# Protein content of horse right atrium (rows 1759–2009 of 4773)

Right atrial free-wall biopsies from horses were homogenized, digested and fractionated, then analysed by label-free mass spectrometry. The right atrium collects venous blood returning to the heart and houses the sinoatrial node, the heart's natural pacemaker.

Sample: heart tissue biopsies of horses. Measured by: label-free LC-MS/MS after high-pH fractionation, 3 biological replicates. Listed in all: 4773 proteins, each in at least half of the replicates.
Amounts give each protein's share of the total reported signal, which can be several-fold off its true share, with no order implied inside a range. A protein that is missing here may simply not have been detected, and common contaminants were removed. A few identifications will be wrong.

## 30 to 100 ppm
- septin 6 ("SEPT6")
- aminoadipate-semialdehyde dehydrogenase-phosphopantetheinyl transferase (AASDHPPT)
- ATP-binding cassette, sub-family B (MDR/TAP), member 10 (ABCB10)
- ABI family, member 3 (NESH) binding protein (ABI3BP)
- acyl-CoA synthetase family member 3 (ACSF3)
- acyl-CoA synthetase long-chain family member 4 (ACSL4)
- acyl-CoA synthetase short-chain family member 2 (ACSS2)
- ARP1 actin-related protein 1 homolog B, centractin beta (yeast) (ACTR1B)
- aryl hydrocarbon receptor interacting protein (AIP)
- A kinase (PRKA) anchor protein 1 (AKAP1)
- aldehyde dehydrogenase 16 family, member A1 (ALDH16A1)
- adaptor-related protein complex 1, beta 1 subunit (AP1B1)
- adaptor-related protein complex 3, beta 1 subunit (AP3B1)
- ADP-ribosylation factor 4 (ARF4)
- Rho GTPase activating protein 10 (ARHGAP10)
- Rho GTPase activating protein 18 (ARHGAP18)
- Armadillo repeat-containing protein 1 (ARMC1)
- Actin-related protein 2/3 complex subunit 5 (ARPC5)
- asparaginase like 1 (ASRGL1)
- argininosuccinate synthase 1 (ASS1)
- ATPase, Na+/K+ transporting, beta 4 polypeptide (ATP1B4)
- Uncharacterized protein (ATP6V1D)
- ATR serine/threonine kinase (ATR)
- alpha-2-glycoprotein 1, zinc-binding (AZGP1)
- brain abundant, membrane attached signal protein 1 (BASP1)
- B-cell receptor-associated protein 29 (BCAP29)
- branched chain keto acid dehydrogenase E1, beta polypeptide (BCKDHB)
- branched chain ketoacid dehydrogenase kinase (BCKDK)
- Equus caballus basigin (Ok blood group) (BSG), mRNA. (BSG)
- basic transcription factor 3 (BTF3)
- Transcription factor BTF3-like protein 4-like protein (BTF3L4)
- chromosome 12 open reading frame 57 (C12orf57)
- Uncharacterized protein (C4BPA)
- carbonic anhydrase XIV (CA14)
- carbonic anhydrase IV (CA4)
- calcium binding protein 39 (CAB39)
- cell cycle associated protein 1 (CAPRIN1)
- coactivator-associated arginine methyltransferase 1 (CARM1)
- cysteinyl-tRNA synthetase (CARS)
- coiled-coil domain containing 124 (CCDC124)
- coiled-coil domain containing 51 (CCDC51)
- coiled-coil domain containing 69 (CCDC69)
- copper chaperone for superoxide dismutase (CCS)
- CD151 molecule (Raph blood group) (CD151)
- CD9 molecule (CD9)
- CDV3 homolog (mouse) (CDV3)
- CDGSH iron sulfur domain 2 (CISD2)
- Uncharacterized protein (CLASP1)
- clathrin interactor 1 (CLINT1)
- caseinolytic mitochondrial matrix peptidase chaperone subunit (CLPX)
- clathrin, light chain A (CLTA)
- collagen, type XVIII, alpha 1 (COL18A1)
- catechol-O-methyltransferase domain containing 1 (COMTD1)
- coatomer protein complex, subunit epsilon (COPE)
- Coatomer subunit zeta-1-like protein (COPZ1)
- v-crk avian sarcoma virus CT10 oncogene homolog (CRK)
- cold shock domain containing C2, RNA binding (CSDC2)
- C-terminal binding protein 1 (CTBP1)
- cathepsin C (CTSC)
- cathepsin Z (CTSZ)
- cylindromatosis (turban tumor syndrome) (CYLD)
- D-2-hydroxyglutarate dehydrogenase (D2HGDH)
- Dab, mitogen-responsive phosphoprotein, homolog 2 (Drosophila) (DAB2)
- Equus caballus dopamine beta-hydroxylase (dopamine beta-monooxygenase) (DBH), mRNA. (DBH)
- dynactin 3 (p22) (DCTN3)
- density-regulated protein (DENR)
- DEAH (Asp-Glu-Ala-His) box helicase 15 (DHX15)
- DnaJ (Hsp40) homolog, subfamily A, member 3 (DNAJA3)
- DnaJ (Hsp40) homolog, subfamily C, member 19 (DNAJC19)
- dynein, cytoplasmic 1, intermediate chain 1 (DYNC1I1)
- elongation factor Tu GTP binding domain containing 2 (EFTUD2)
- enoyl-CoA, hydratase/3-hydroxyacyl CoA dehydrogenase (EHHADH)
- ELAV like RNA binding protein 1 (ELAVL1)
- Uncharacterized protein (ENSECAG00000000680)
- Uncharacterized protein (ENSECAG00000006851)
- Uncharacterized protein (ENSECAG00000009625)
- Uncharacterized protein (ENSECAG00000012299)
- vesicle-associated membrane protein 2 (synaptobrevin 2) (ENSECAG00000014189)
- Peptidyl-prolyl cis-trans isomerase (ENSECAG00000017887)
- Enhancer of rudimentary homolog (ENSECAG00000019178)
- Uncharacterized protein (ENSECAG00000019676)
- Uncharacterized protein (ENSECAG00000020296)
- ectonucleoside triphosphate diphosphohydrolase 1 (ENTPD1)
- extended synaptotagmin-like protein 2 (ESYT2)
- LYR motif-containing protein 5-like protein (ETFRF1)
- exocyst complex component 4 (EXOC4)
- exosome component 10 (EXOSC10)
- family with sequence similarity 114, member A2 (FAM114A2)
- Uncharacterized protein (FAM98A)
- FGGY carbohydrate kinase domain containing (FGGY)
- guanylate binding protein family, member 6 (GBP6)
- glycine C-acetyltransferase (GCAT)
- glycine cleavage system protein H (aminomethyl carrier) (GCSH)
- gamma-glutamyl hydrolase (conjugase, folylpolygammaglutamyl hydrolase) (GGH)
- golgi glycoprotein 1 (GLG1)
- glia maturation factor, beta (GMFB)
- GDP-mannose pyrophosphorylase B (GMPPB)
- guanosine monophosphate reductase (GMPR)
- guanine nucleotide binding protein (G protein), alpha 11 (Gq class) (GNA11)
- guanine nucleotide binding protein (G protein), q polypeptide (GNAQ)
- guanine nucleotide binding protein (G protein), gamma 11 (GNG11)
- host cell factor C1 (HCFC1)
- hepatocyte growth factor-regulated tyrosine kinase substrate (HGS)
- hypoxia inducible factor 1, alpha subunit inhibitor (HIF1AN)
- huntingtin interacting protein 1 (HIP1)
- Uncharacterized protein (HNRPDL)
- hook microtubule-tethering protein 3 (HOOK3)
- HscB mitochondrial iron-sulfur cluster co-chaperone (HSCB)
- insulin-like growth factor 2 receptor (IGF2R)
- interleukin 1 receptor accessory protein (IL1RAP)
- interleukin enhancer binding factor 2 (ILF2)
- inositol polyphosphate-1-phosphatase (INPP1)
- inositol polyphosphate-4-phosphatase, type II, 105kDa (INPP4B)
- iron-sulfur cluster assembly 2 (ISCA2)
- increased sodium tolerance 1 homolog (yeast) (IST1)
- integrin, beta 5 (ITGB5)
- kinesin family member 1C (KIF1C)
- kinesin light chain 4 (KLC4)
- kelch-like family member 31 (KLHL31)
- karyopherin alpha 1 (importin alpha 5) (KPNA1)
- lysosomal-associated membrane protein 2 (LAMP2)
- late endosomal/lysosomal adaptor, MAPK and MTOR activator 5 (LAMTOR5)
- lin-7 homolog C (C. elegans) (LIN7C)
- lamin B1 (LMNB1)
- LIM domain 7 (LMO7)
- lysophospholipase II (LYPLA2)
- leucine zipper and CTNNBIP1 domain containing (LZIC)
- mannose-6-phosphate receptor (cation dependent) (M6PR)
- microtubule-associated protein 1S (MAP1S)
- mitogen-activated protein kinase kinase 2 (MAP2K2)
- mitogen-activated protein kinase kinase 4 (MAP2K4)
- mitogen-activated protein kinase 14 (MAPK14)
- mitogen-activated protein kinase-activated protein kinase 2 (MAPKAPK2)
- methionine adenosyltransferase II, beta (MAT2B)
- muscleblind-like splicing regulator 1 (MBNL1)
- mediator of cell motility 1 (MEMO1)
- mitofusin 1 (MFN1)
- monoglyceride lipase (MGLL)
- multimerin 2 (MMRN2)
- membrane protein, palmitoylated 6 (MAGUK p55 subfamily member 6) (MPP6)
- methylthioribose-1-phosphate isomerase 1 (MRI1)
- mitochondrial ribosomal protein L15 (MRPL15)
- mitochondrial ribosomal protein L27 (MRPL27)
- mitochondrial ribosomal protein S7 (MRPS7)
- methionine sulfoxide reductase B2 (MSRB2)
- methionine sulfoxide reductase B3 (MSRB3)
- metadherin (MTDH)
- mitochondrial translational initiation factor 2 (MTIF2)
- myosin, heavy chain 8, skeletal muscle, perinatal (MYH8)
- N(alpha)-acetyltransferase 10, NatA catalytic subunit (NAA10)
- nicotinate phosphoribosyltransferase (NAPRT)
- N-myc downstream regulated 1 (NDRG1)
- NADH dehydrogenase (ubiquinone) 1 alpha subcomplex, 1, 7.5kDa (NDUFA1)
- NIMA-related kinase 9 (NEK9)
- nidogen 2 (osteonidogen) (NID2)
- N-myristoyltransferase 1 (NMT1)
- neuropilin 1 (NRP1)
- NAD(P) dependent steroid dehydrogenase-like (NSDHL)
- NudC domain containing 2 (NUDCD2)
- NudC domain containing 3 (NUDCD3)
- nudix (nucleoside diphosphate linked moiety X)-type motif 16 (NUDT16)
- oxidase (cytochrome c) assembly 1-like (OXA1L)
- programmed cell death 6 (PDCD6)
- pyruvate dehydrogenase kinase, isozyme 1 (PDK1)
- phosphoribosylformylglycinamidine synthase (PFAS)
- progesterone receptor membrane component 2 (PGRMC2)
- phosphatidylinositol-5-phosphate 4-kinase, type II, beta (PIP4K2B)
- Equus caballus phospholipase A2, group IVB (cytosolic) (PLA2G4B), mRNA. (PLA2G4B)
- phospholipase C, delta 1 (PLCD1)
- paraoxonase 1 (PON1)
- peptidylprolyl isomerase (cyclophilin)-like 1 (PPIL1)
- Peptidyl-prolyl cis-trans isomerase (PPIL3)
- protoporphyrinogen oxidase (PPOX)
- protein phosphatase 1, regulatory subunit 12C (PPP1R12C)
- protein phosphatase 3, catalytic subunit, alpha isozyme (PPP3CA)
- Uncharacterized protein (PPP3R1)
- Equus caballus protein kinase, AMP-activated, gamma 1 non-catalytic subunit (PRKAG1), mRNA. (PRKAG1)
- pre-mRNA processing factor 19 (PRPF19)
- pre-mRNA processing factor 8 (PRPF8)
- phosphoribosyl pyrophosphate synthetase-associated protein 2 (PRPSAP2)
- phosphoserine phosphatase (PSPH)
- pentatricopeptide repeat domain 3 (PTCD3)
- poly-U binding splicing factor 60KDa (PUF60)
- paxillin (PXN)
- RAB GTPase activating protein 1 (RABGAP1)
- RAN binding protein 1 (RANBP1)
- RAN binding protein 2 (RANBP2)
- retinoblastoma binding protein 7 (RBBP7)
- regucalcin (RGN)
- renalase, FAD-dependent amine oxidase (RNLS)
- related RAS viral (r-ras) oncogene homolog (RRAS)
- scaffold attachment factor B2 (SAFB2)
- SAP domain-containing ribonucleoprotein-like protein (SARNP)
- scavenger receptor class B, member 2 (SCARB2)
- selenocysteine lyase (SCLY)
- sodium channel, voltage-gated, type V, alpha subunit (SCN5A)
- secernin 2 (SCRN2)
- SEC13 homolog (S. cerevisiae) (SEC13)
- SEC24 family member C (SEC24C)
- SUMO/sentrin specific peptidase family member 8 (SENP8)
- serpin peptidase inhibitor, clade A (alpha-1 antiproteinase, antitrypsin), member 10 (SERPINA10)
- serpin peptidase inhibitor, clade H (heat shock protein 47), member 1, (collagen binding protein 1) (SERPINH1)
- SET domain containing (lysine methyltransferase) 7 (SETD7)
- splicing factor 3b, subunit 2, 145kDa (SF3B2)
- SLAIN motif family, member 2 (SLAIN2)
- solute carrier family 12 (potassium/chloride transporter), member 7 (SLC12A7)
- solute carrier family 25 (mitochondrial carrier (SLC25A5)
- solute carrier family 44 (choline transporter), member 2 (SLC44A2)
- SMAD family member 1 (SMAD1)
- Small integral membrane protein 12 (SMIM12)
- synaptosomal-associated protein, 23kDa (SNAP23)
- SNF8, ESCRT-II complex subunit (SNF8)
- sorting nexin 6 (SNX6)
- sorting nexin 9 (SNX9)
- signal peptidase complex subunit 2 homolog (S. cerevisiae) (SPCS2)
- signal recognition particle 54kDa (SRP54)
- signal recognition particle receptor (docking protein) (SRPRA)
- serine/arginine repetitive matrix 2 (SRRM2)
- serine/arginine-rich splicing factor 6 (SRSF6)
- signal transducer and activator of transcription 3 (acute-phase response factor) (STAT3)
- serine/threonine kinase 38 like (STK38L)
- striatin, calmodulin binding protein 3 (STRN3)
- syntaxin binding protein 3 (STXBP3)
- Uncharacterized protein (SUB1)
- translocase of inner mitochondrial membrane 10 homolog (yeast) (TIMM10)
- translocase of inner mitochondrial membrane 8 homolog B (yeast) (TIMM8B)
- transmembrane emp24 domain-containing protein 7 precursor (TMED7)
- transmembrane protein 263 (TMEM263)
- thioredoxin-related transmembrane protein 1 (TMX1)
- Thioredoxin-related transmembrane protein-like protein (TMX2)
- transportin 1 (TNPO1)
- translocase of outer mitochondrial membrane 40 homolog (yeast) (TOMM40)
- tubulin polymerization promoting protein (TPPP)
- trafficking protein, kinesin binding 1 (TRAK1)
- TP53-regulated inhibitor of apoptosis 1-like protein (TRIAP1)
- tripartite motif containing 55 (TRIM55)
- TSC22 domain family, member 4 (TSC22D4)
- tetratricopeptide repeat domain 37 (TTC37)
- transthyretin (TTR)
- ubiquitin-like modifier activating enzyme 3 (UBA3)
- ubiquitin associated protein 2-like (UBAP2L)
- ubiquitin-like 4A (UBL4A)
- UBX domain protein 4 (UBXN4)
- UBX domain protein 6 (UBXN6)
- ubiquitin-fold modifier conjugating enzyme 1 (UFC1)
- ubiquitin specific peptidase 15 (USP15)
- ubiquitin specific peptidase 28 (USP28)
- vitronectin (VTN)
- tryptophanyl tRNA synthetase 2, mitochondrial (WARS2)
- WD repeat domain 77 (WDR77)
- Wolfram syndrome 1 (wolframin) (WFS1)